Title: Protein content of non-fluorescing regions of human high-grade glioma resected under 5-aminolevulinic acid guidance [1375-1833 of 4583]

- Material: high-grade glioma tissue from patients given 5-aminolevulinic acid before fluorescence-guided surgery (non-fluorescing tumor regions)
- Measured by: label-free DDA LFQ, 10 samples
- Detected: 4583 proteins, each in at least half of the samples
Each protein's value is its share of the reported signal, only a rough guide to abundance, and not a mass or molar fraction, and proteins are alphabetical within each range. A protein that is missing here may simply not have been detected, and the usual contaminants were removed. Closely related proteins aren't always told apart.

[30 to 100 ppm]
- AAAS Aladin
- ABCD3 ATP-binding cassette sub-family D member 3
- ABHD10 Palmitoyl-protein thioesterase ABHD10, mitochondrial
- ABLIM1 Actin-binding LIM protein 1
- ABRACL Costars family protein ABRACL
- ACADM Medium-chain specific acyl-CoA dehydrogenase, mitochondrial
- ACAP1 Arf-GAP with coiled-coil, ANK repeat and PH domain-containing protein 1
- ACAT2 Acetyl-CoA acetyltransferase, cytosolic
- ACOT1 Acyl-coenzyme A thioesterase 1
- ACOT9 Acyl-coenzyme A thioesterase 9, mitochondrial
- ACSL3 Fatty acid CoA ligase Acsl3
- ADH1B/ADH1C/ADH1A All-trans-retinol dehydrogenase [NAD(+)] ADH1B
- ADRM1 Proteasomal ubiquitin receptor ADRM1
- ADSS2 Adenylosuccinate synthetase isozyme 2
- AGT Angiotensinogen
- AHCYL2 Adenosylhomocysteinase 3
- AHNAK2 Protein AHNAK2
- AIF1 Allograft inflammatory factor 1
- AIMP1 Aminoacyl tRNA synthase complex-interacting multifunctional protein 1
- AIMP2 Aminoacyl tRNA synthase complex-interacting multifunctional protein 2
- ALYREF THO complex subunit 4
- ANK1 Ankyrin-1
- ANP32B Acidic leucine-rich nuclear phosphoprotein 32 family member B
- ANXA11 Annexin A11
- AP2S1 AP-2 complex subunit sigma
- APEH Acylamino-acid-releasing enzyme
- ARCN1 Coatomer subunit delta
- ARHGAP17 Rho GTPase-activating protein 17
- ARHGAP4 Rho GTPase-activating protein 4
- ARL8A ADP-ribosylation factor-like protein 8A
- ASPH Aspartyl/asparaginyl beta-hydroxylase
- ASRGL1 Isoaspartyl peptidase/L-asparaginase
- ATAD3A ATPase family AAA domain-containing protein 3A
- ATL1 Atlastin-1
- ATOX1 Copper transport protein ATOX1
- ATP1B3 Sodium/potassium-transporting ATPase subunit beta-3
- ATP2B1 Plasma membrane calcium-transporting ATPase 1
- ATP6V0A1 V-type proton ATPase 116 kDa subunit a 1
- ATP6V1F V-type proton ATPase subunit F
- ATP6V1G1 V-type proton ATPase subunit G 1
- BAG3 BAG family molecular chaperone regulator 3
- BARGIN Bargin
- BAZ1B Tyrosine-protein kinase BAZ1B
- BDH1 D-beta-hydroxybutyrate dehydrogenase, mitochondrial
- BRK1 Protein BRICK1
- C1QA Complement C1q subcomponent subunit A
- C4A Complement C4-A
- CALD1 Caldesmon
- CAPRIN1 Caprin-1
- CARHSP1 Calcium-regulated heat-stable protein 1
- CARM1 Histone-arginine methyltransferase CARM1
- CARMIL2 Capping protein, Arp2/3 and myosin-I linker protein 2
- CARS1 Cysteine--tRNA ligase, cytoplasmic
- CAV1 Caveolin-1
- CAVIN1 Caveolae-associated protein 1
- CCAR1 Cell division cycle and apoptosis regulator protein 1
- CCAR2 Cell cycle and apoptosis regulator protein 2
- CCT6B T-complex protein 1 subunit zeta-2
- CD14 Monocyte differentiation antigen CD14
- CD38 ADP-ribosyl cyclase/cyclic ADP-ribose hydrolase 1
- CD99 CD99 antigen
- CDC42EP4 Cdc42 effector protein 4
- CDH13 Cadherin-13
- CDH2 Cadherin-2
- CDK5 Cyclin-dependent kinase 5
- CETN2 Centrin-2
- CFB Complement factor B
- CFH Complement factor H
- CHCHD2/CHCHD2P9 Coiled-coil-helix-coiled-coil-helix domain-containing protein 2
- CHDH Choline dehydrogenase, mitochondrial
- CHI3L1 Chitinase-3-like protein 1
- CISD2 CDGSH iron-sulfur domain-containing protein 2
- CKAP5 Cytoskeleton-associated protein 5
- CLIP2 CAP-Gly domain-containing linker protein 2
- CLNS1A Methylosome subunit pICln
- COASY Bifunctional coenzyme A synthase
- COPA Coatomer subunit alpha
- COPB2 Coatomer subunit beta'
- COPE Coatomer subunit epsilon
- COPS2 COP9 signalosome complex subunit 2
- COPS4 COP9 signalosome complex subunit 4
- COPS6 COP9 signalosome complex subunit 6
- COPS8 COP9 signalosome complex subunit 8
- CPNE1 Copine-1
- CPPED1 Serine/threonine-protein phosphatase CPPED1
- CPT1A Carnitine O-palmitoyltransferase 1, liver isoform
- CPT2 Carnitine O-palmitoyltransferase 2, mitochondrial
- CSPG5 Chondroitin sulfate proteoglycan 5
- CSRP2 Cysteine and glycine-rich protein 2
- CTBP1 C-terminal-binding protein 1
- CTNND1 Catenin delta-1
- CTSZ Cathepsin Z
- CYB5A Cytochrome b5
- CYFIP2 Cytoplasmic FMR1-interacting protein 2
- CYRIA CYFIP-related Rac1 interactor A
- DAZAP1 DAZ-associated protein 1
- DCTN4 Dynactin subunit 4
- DCXR L-xylulose reductase
- DDX46 Probable ATP-dependent RNA helicase DDX46
- DDX5 Probable ATP-dependent RNA helicase DDX5
- DDX6 Probable ATP-dependent RNA helicase DDX6
- DERA Deoxyribose-phosphate aldolase
- DIABLO Diablo IAP-binding mitochondrial protein
- DNAJB1 DnaJ homolog subfamily B member 1
- DNAJB2 DnaJ homolog subfamily B member 2
- DNPEP Aspartyl aminopeptidase
- DNPH1 5-hydroxymethyl-dUMP N-hydrolase
- DOCK8 Dedicator of cytokinesis protein 8
- DPP3 Dipeptidyl peptidase 3
- DPYSL4 Dihydropyrimidinase-related protein 4
- DTNA Dystrobrevin alpha
- DTX3L E3 ubiquitin-protein ligase DTX3L
- DUSP3 Dual specificity protein phosphatase 3
- DYNC1I1 Cytoplasmic dynein 1 intermediate chain 1
- ECI2 Enoyl-CoA delta isomerase 2
- EDF1 Endothelial differentiation-related factor 1
- EEF1E1 Eukaryotic translation elongation factor 1 epsilon-1
- EFEMP1 EGF-containing fibulin-like extracellular matrix protein 1
- EFHD2 EF-hand domain-containing protein D2
- EGLN1 Egl nine homolog 1
- EHD3 EH domain-containing protein 3
- EIF1 Eukaryotic translation initiation factor 1
- EIF3A Eukaryotic translation initiation factor 3 subunit A
- EIF3H Eukaryotic translation initiation factor 3 subunit H
- EIF3I Eukaryotic translation initiation factor 3 subunit I
- EIF3J Eukaryotic translation initiation factor 3 subunit J
- EIF3M Eukaryotic translation initiation factor 3 subunit M
- EIF4A3 Eukaryotic initiation factor 4A-III
- EIF4E Eukaryotic translation initiation factor 4E
- EIF5 Eukaryotic translation initiation factor 5
- ELOC Elongin-C
- ENPP6 Glycerophosphocholine cholinephosphodiesterase ENPP6
- ESYT1 Extended synaptotagmin-1
- EXOSC7 Exosome complex component RRP42
- F13A1 Coagulation factor XIII A chain
- F5 Coagulation factor V
- FABP3 Fatty acid-binding protein, heart
- FAHD2A Oxaloacetate tautomerase FAHD2A, mitochondrial
- FAP Prolyl endopeptidase FAP
- FARSB Phenylalanine--tRNA ligase beta subunit
- FBL rRNA 2'-O-methyltransferase fibrillarin
- FDPS Farnesyl pyrophosphate synthase
- FERMT3 Fermitin family homolog 3
- FIBP Acidic fibroblast growth factor intracellular-binding protein
- FKBP3 Peptidyl-prolyl cis-trans isomerase FKBP3
- FLII Protein flightless-1 homolog
- FMNL2 Formin-like protein 2
- FNBP1 Formin-binding protein 1
- FYN Tyrosine-protein kinase Fyn
- G3BP1 Ras GTPase-activating protein-binding protein 1
- GALK1 Galactokinase
- GBE1 1,4-alpha-glucan-branching enzyme
- GEMIN5 Gem-associated protein 5
- GFPT1 Glutamine--fructose-6-phosphate aminotransferase [isomerizing] 1
- GGCT Gamma-glutamylcyclotransferase
- GGT5 Glutathione hydrolase 5 proenzyme
- GIMAP4 GTPase IMAP family member 4
- GIT1 ARF GTPase-activating protein GIT1
- GNB5 Guanine nucleotide-binding protein subunit beta-5
- GNG10 Guanine nucleotide-binding protein G(I)/G(S)/G(O) subunit gamma-10
- GNG3 Guanine nucleotide-binding protein G(I)/G(S)/G(O) subunit gamma-3
- GNL1 Guanine nucleotide-binding protein-like 1
- GNPDA1 Glucosamine-6-phosphate deaminase 1
- GOLGA3 Golgin subfamily A member 3
- GPAA1 GPI-anchor transamidase component GPAA1
- GPD1 Glycerol-3-phosphate dehydrogenase [NAD(+)], cytoplasmic
- GPD1L Glycerol-3-phosphate dehydrogenase 1-like protein
- GPHN Gephyrin
- GPNMB Transmembrane glycoprotein NMB
- GRIPAP1 GRIP1-associated protein 1
- GRN Progranulin
- GSK3B Glycogen synthase kinase-3 beta
- GSS Glutathione synthetase
- GYG1 Glycogenin-1
- HARS1 Histidine--tRNA ligase, cytoplasmic
- HDGFL2 Hepatoma-derived growth factor-related protein 2
- HDGFL3 Hepatoma-derived growth factor-related protein 3
- HEBP2 Heme-binding protein 2
- HEXA Beta-hexosaminidase subunit alpha
- HGS Hepatocyte growth factor-regulated tyrosine kinase substrate
- HINT3 Adenosine 5'-monophosphoramidase HINT3
- HLA-DRA HLA class II histocompatibility antigen, DR alpha chain
- HLA-DRB1 HLA class II histocompatibility antigen, DRB1 beta chain
- HMGB2 High mobility group protein B2
- HMGN1 Non-histone chromosomal protein HMG-14
- HMOX2 Heme oxygenase 2
- HNMT Histamine N-methyltransferase
- HNRNPUL1 Heterogeneous nuclear ribonucleoprotein U-like protein 1
- HPCA Neuron-specific calcium-binding protein hippocalcin
- HRAS GTPase HRas
- HSPA12B Heat shock 70 kDa protein 12B
- HUWE1 E3 ubiquitin-protein ligase HUWE1
- IARS2 Isoleucine--tRNA ligase, mitochondrial
- IFI30 Gamma-interferon-inducible lysosomal thiol reductase
- IGF2BP3 Insulin-like growth factor 2 mRNA-binding protein 3
- IGLV3-21/IGLV3-9/IGLV3-12 Immunoglobulin lambda variable 3-21
- IKBIP Inhibitor of nuclear factor kappa-B kinase-interacting protein
- ILK Scaffold protein ILK
- INPP4A Inositol polyphosphate-4-phosphatase type I A
- IPO7 Importin-7
- IPO8 Importin-8
- IST1 IST1 homolog
- ITGA2 Integrin alpha-2
- ITGB8 Integrin beta-8
- ITIH1 Inter-alpha-trypsin inhibitor heavy chain H1
- ITPA Inosine triphosphate pyrophosphatase
- ITPR2 Inositol 1,4,5-trisphosphate-gated calcium channel ITPR2
- KDSR 3-ketodihydrosphingosine reductase
- KIF21A Kinesin-like protein KIF21A
- KPNA6/KPNA5 Importin subunit alpha-7
- LAMB1 Laminin subunit beta-1
- LGMN Legumain
- LHPP Phospholysine phosphohistidine inorganic pyrophosphate phosphatase
- LIMS1 LIM and senescent cell antigen-like-containing domain protein 1
- LMAN2 Vesicular integral-membrane protein VIP36
- LOXL2 Lysyl oxidase homolog 2
- LRSAM1 E3 ubiquitin-protein ligase LRSAM1
- LSM14A Protein LSM14 homolog A
- LSM2 U6 snRNA-associated Sm-like protein LSm2
- LSM3 U6 snRNA-associated Sm-like protein LSm3
- LSM8 U6 snRNA-associated Sm-like protein LSm8
- LYNX1 Ly-6/neurotoxin-like protein 1
- LYPLA1 Acyl-protein thioesterase 1
- LYZ Lysozyme C
- MAGOHB Protein mago nashi homolog 2
- MANF Mesencephalic astrocyte-derived neurotrophic factor
- MAP1LC3A Microtubule-associated protein 1 light chain 3 alpha
- MAP2K1 Dual specificity mitogen-activated protein kinase kinase 1
- MAP6 Microtubule-associated protein 6
- MARS1 Methionine--tRNA ligase, cytoplasmic
- MCCC2 Methylcrotonoyl-CoA carboxylase beta chain, mitochondrial
- ME3 NADP-dependent malic enzyme, mitochondrial
- MOBP Myelin-associated oligodendrocyte basic protein
- MPI Mannose-6-phosphate isomerase
- MRPL12 Large ribosomal subunit protein bL12m
- MRPS18B Small ribosomal subunit protein mS40
- MSI2 RNA-binding protein Musashi homolog 2
- MT-ATP8 ATP synthase F(0) complex subunit 8
- MT-CO1 Cytochrome c oxidase subunit 1
- MTAP S-methyl-5'-thioadenosine phosphorylase
- MTCH1 Mitochondrial carrier homolog 1
- MTX2 Metaxin-2
- MYADM Myeloid-associated differentiation marker
- MYL9 Myosin regulatory light polypeptide 9
- MYO18A Unconventional myosin-XVIIIa
- NADK2 NAD kinase 2, mitochondrial
- NANS N-acetylneuraminate-9-phosphate synthase
- NAXD ATP-dependent (S)-NAD(P)H-hydrate dehydratase
- NCDN Neurochondrin
- NCEH1 Neutral cholesterol ester hydrolase 1
- NCSTN Nicastrin
- NDRG3 Protein NDRG3
- NDUFA3 NADH dehydrogenase [ubiquinone] 1 alpha subcomplex subunit 3
- NDUFA6 NADH dehydrogenase [ubiquinone] 1 alpha subcomplex subunit 6
- NDUFA7 NADH dehydrogenase [ubiquinone] 1 alpha subcomplex subunit 7
- NDUFB1 NADH dehydrogenase [ubiquinone] 1 beta subcomplex subunit 1
- NDUFB11 NADH dehydrogenase [ubiquinone] 1 beta subcomplex subunit 11, mitochondrial
- NDUFB3 NADH dehydrogenase [ubiquinone] 1 beta subcomplex subunit 3
- NDUFB8 NADH dehydrogenase [ubiquinone] 1 beta subcomplex subunit 8, mitochondrial
- NDUFS4 NADH dehydrogenase [ubiquinone] iron-sulfur protein 4, mitochondrial
- NDUFS8 NADH dehydrogenase [ubiquinone] iron-sulfur protein 8, mitochondrial
- NENF Neudesin
- NFS1 Cysteine desulfurase
- NIF3L1 NIF3-like protein 1
- NIPSNAP3A Protein NipSnap homolog 3A
- NMT1 Glycylpeptide N-tetradecanoyltransferase 1
- NOP56 Nucleolar protein 56
- NPEPL1 Probable aminopeptidase NPEPL1
- NUDT21 Cleavage and polyadenylation specificity factor subunit 5
- NUDT3 Diphosphoinositol polyphosphate phosphohydrolase 1
- NUDT4B Diphosphoinositol polyphosphate phosphohydrolase NUDT4B
- NUDT5 ADP-sugar pyrophosphatase
- NXF1 Nuclear RNA export factor 1
- OCIAD1 OCIA domain-containing protein 1
- OPCML Opioid-binding protein/cell adhesion molecule
- OXSR1 Serine/threonine-protein kinase OSR1
- PAK2 Serine/threonine-protein kinase PAK 2
- PCSK1N ProSAAS
- PCYOX1 Prenylcysteine oxidase 1
- PDCD5 Programmed cell death protein 5
- PDLIM5 PDZ and LIM domain protein 5
- PDXP Chronophin
- PECAM1 Platelet endothelial cell adhesion molecule
- PFAS Phosphoribosylformylglycinamidine synthase
- PFDN1 Prefoldin subunit 1
- PFDN2 Prefoldin subunit 2
- PFDN5 Prefoldin subunit 5
- PFDN6 Prefoldin subunit 6
- PGM2L1 Glucose 1,6-bisphosphate synthase
- PICALM Phosphatidylinositol-binding clathrin assembly protein
- PIP4K2B Phosphatidylinositol 5-phosphate 4-kinase type-2 beta
- PITHD1 PITH domain-containing protein 1
- PITPNA Phosphatidylinositol transfer protein alpha isoform
- PITPNB Phosphatidylinositol transfer protein beta isoform
- PLEK Pleckstrin
- PLPBP Pyridoxal phosphate homeostasis protein
- PLXNB1 Plexin-B1
- PMPCA Mitochondrial-processing peptidase subunit alpha
- PMVK Phosphomevalonate kinase
- PNP Purine nucleoside phosphorylase
- PNPO Pyridoxine-5'-phosphate oxidase
- POR NADPH--cytochrome P450 reductase
- POSTN Periostin
- POTEE/POTEF/POTEI POTE ankyrin domain family member E
- PPA2 Inorganic pyrophosphatase 2, mitochondrial
- PPIL1 Peptidyl-prolyl cis-trans isomerase-like 1
- PPIL3 Peptidyl-prolyl cis-trans isomerase-like 3
- PPL Periplakin
- PPP1CA Serine/threonine-protein phosphatase PP1-alpha catalytic subunit
- PRAF2 PRA1 family protein 2
- PRCP Lysosomal Pro-X carboxypeptidase
- PRELP Prolargin
- PRKCE Protein kinase C epsilon type
- PRKRA Interferon-inducible double-stranded RNA-dependent protein kinase activator A
- PRRT2 Proline-rich transmembrane protein 2
- PSIP1 PC4 and SFRS1-interacting protein
- PSMB3 Proteasome subunit beta type-3
- PSMB5 Proteasome subunit beta type-5
- PSMB7 Proteasome subunit beta type-7
- PSMD10 26S proteasome non-ATPase regulatory subunit 10
- PSMD13 26S proteasome non-ATPase regulatory subunit 13
- PSMD14 26S proteasome non-ATPase regulatory subunit 14
- PSMD3 26S proteasome non-ATPase regulatory subunit 3
- PSMD5 26S proteasome non-ATPase regulatory subunit 5
- PSMD6 26S proteasome non-ATPase regulatory subunit 6
- PSMD8 26S proteasome non-ATPase regulatory subunit 8
- PSMD9 26S proteasome non-ATPase regulatory subunit 9
- PSMF1 Proteasome inhibitor PI31 subunit
- PSPC1 Paraspeckle component 1
- PTGES2 Prostaglandin E synthase 2
- PTPRF Receptor-type tyrosine-protein phosphatase F
- PUF60 Poly(U)-binding-splicing factor PUF60
- PURB Transcriptional regulator protein Pur-beta
- PYCARD Apoptosis-associated speck-like protein containing a CARD
- QNG1 Queuosine 5'-phosphate N-glycosylase/hydrolase
- QSOX1 Sulfhydryl oxidase 1
- RAB11FIP1 Rab11 family-interacting protein 1
- RAB21 Ras-related protein Rab-21
- RAB31 Ras-related protein Rab-31
- RAB8A Ras-related protein Rab-8A
- RAB8B Ras-related protein Rab-8B
- RAD23A UV excision repair protein RAD23 homolog A
- RALY RNA-binding protein Raly
- RAP2B Ras-related protein Rap-2b
- RER1 Protein RER1
- RHEB GTP-binding protein Rheb
- RMDN3 Regulator of microtubule dynamics protein 3
- RPL26/RPL26L1 Large ribosomal subunit protein uL24
- RPL37A Large ribosomal subunit protein eL43
- RPS29 Small ribosomal subunit protein uS14
- RRAS Ras-related protein R-Ras
- RSU1 Ras suppressor protein 1
- RUVBL2 RuvB-like 2
- S100A13 Protein S100-A13
- S100A4 Protein S100-A4
- SAMHD1 Deoxynucleoside triphosphate triphosphohydrolase SAMHD1
- SAMM50 Sorting and assembly machinery component 50 homolog
- SAR1B Small COPII coat GTPase SAR1B
- SARNP SAP domain-containing ribonucleoprotein
- SBDS Ribosome maturation protein SBDS
- SCAMP4 Secretory carrier-associated membrane protein 4
- SCFD1 Sec1 family domain-containing protein 1
- SCO1 Protein SCO1 homolog, mitochondrial
- SEC31A Protein transport protein Sec31A
- SEC61A1/SEC61A2 Protein transport protein Sec61 subunit alpha isoform 1
- SEPTIN10 Septin-10
- SEPTIN6 Septin-6
- SFXN5 Sideroflexin-5
- SGTA Small glutamine-rich tetratricopeptide repeat-containing protein alpha
- SH3BGRL2 SH3 domain-binding glutamic acid-rich-like protein 2
- SH3GL1 Endophilin-A2
- SH3GLB1 Endophilin-B1
- SH3GLB2 Endophilin-B2
- SKIC8 Superkiller complex protein 8
- SLC16A1 Monocarboxylate transporter 1
- SLC25A13 Electrogenic aspartate/glutamate antiporter SLC25A13, mitochondrial
- SLC2A1 Solute carrier family 2, facilitated glucose transporter member 1
- SLC30A9 Proton-coupled zinc antiporter SLC30A9, mitochondrial
- SLC44A1 Choline transporter-like protein 1
- SLC5A3 Sodium/myo-inositol cotransporter
- SLC7A5 Large neutral amino acids transporter small subunit 1
- SMARCD3 SWI/SNF-related matrix-associated actin-dependent regulator of chromatin subfamily D member 3
- SMS Spermine synthase
- SNCG Gamma-synuclein
- SNRNP70 U1 small nuclear ribonucleoprotein 70 kDa
- SNRPC U1 small nuclear ribonucleoprotein C
- SNRPE Small nuclear ribonucleoprotein E
- SNRPF Small nuclear ribonucleoprotein F
- SNRPG/SNRPGP15 Small nuclear ribonucleoprotein G
- SNRPN/SNRPB Small nuclear ribonucleoprotein-associated protein N
- SNTA1 Alpha-1-syntrophin
- SNX12 Sorting nexin-12
- SNX5 Sorting nexin-5
- SON Protein SON
- SORBS1 Sorbin and SH3 domain-containing protein 1
- SPARCL1 SPARC-like protein 1
- SPTA1 Spectrin alpha chain, erythrocytic 1
- SPTB Spectrin beta chain, erythrocytic
- SRGAP2/SRGAP2B/SRGAP2C SLIT-ROBO Rho GTPase-activating protein 2
- SRSF6 Serine/arginine-rich splicing factor 6
- SRSF9 Serine/arginine-rich splicing factor 9
- SSR1 Translocon-associated protein subunit alpha
- SSR4 Translocon-associated protein subunit delta
- STAM Signal transducing adapter molecule 1
- STAT1 Signal transducer and activator of transcription 1-alpha/beta
- STRN Striatin
- SURF4 Surfeit locus protein 4
- SUSD2 Sushi domain-containing protein 2
- SYNGR1 Synaptogyrin-1
- SYNGR3 Synaptogyrin-3
- SYNJ1 Synaptojanin-1
- SYNM Synemin
- TACO1 Translational activator of cytochrome c oxidase 1
- TAF15 TATA-binding protein-associated factor 2N
- TAP1 Antigen peptide transporter 1
- TARS1 Threonine--tRNA ligase 1, cytoplasmic
- TAX1BP3 Tax1-binding protein 3
- TBCD Tubulin-specific chaperone D
- TECR Very-long-chain enoyl-CoA reductase
- TIMM44 Mitochondrial import inner membrane translocase subunit TIM44
- TIMM9 Mitochondrial import inner membrane translocase subunit Tim9
- TIMP1 Metalloproteinase inhibitor 1
- TJP2 Tight junction protein 2
- TKFC Triokinase/FMN cyclase
- TLN2 Talin-2
- TMED2 Transmembrane emp24 domain-containing protein 2
- TMED7 Transmembrane emp24 domain-containing protein 7
- TOLLIP Toll-interacting protein
- TOM1 Target of Myb1 membrane trafficking protein
- TOM1L2 TOM1-like protein 2
- TOMM22 Mitochondrial import receptor subunit TOM22 homolog
- TOMM40 Mitochondrial import receptor subunit TOM40 homolog
- TOMM6 Mitochondrial import receptor subunit TOM6 homolog
- TPD52 Tumor protein D52
- TRAP1 Heat shock protein 75 kDa, mitochondrial
- TRIM9 E3 ubiquitin-protein ligase TRIM9
- TRMT1 tRNA (guanine(26)-N(2))-dimethyltransferase
- TRMT11 tRNA (guanine(10)-N(2))-methyltransferase TRMT11
- TSFM Elongation factor Ts, mitochondrial
- TTYH1 Protein tweety homolog 1
- TWF2 Twinfilin-2
- TXN2 Thioredoxin, mitochondrial
- TXNDC12 Thioredoxin domain-containing protein 12
- U2AF2 Splicing factor U2AF 65 kDa subunit
- UBE2I SUMO-conjugating enzyme UBC9
- UBE2M NEDD8-conjugating enzyme Ubc12
- UBE2V1 Ubiquitin-conjugating enzyme E2 variant 1
- USO1 General vesicular transport factor p115
- UTRN Utrophin
- VBP1 Prefoldin subunit 3
- VPS13D Intermembrane lipid transfer protein VPS13D
- VPS29 Vacuolar protein sorting-associated protein 29
- VPS35L VPS35 endosomal protein-sorting factor-like
- VWA1 von Willebrand factor A domain-containing protein 1
- XIRP2 Xin actin-binding repeat-containing protein 2
- XPO7 Exportin-7
- YKT6 Synaptobrevin homolog YKT6
- ZYX Zyxin
- ZZEF1 Zinc finger ZZ-type and EF-hand domain-containing protein 1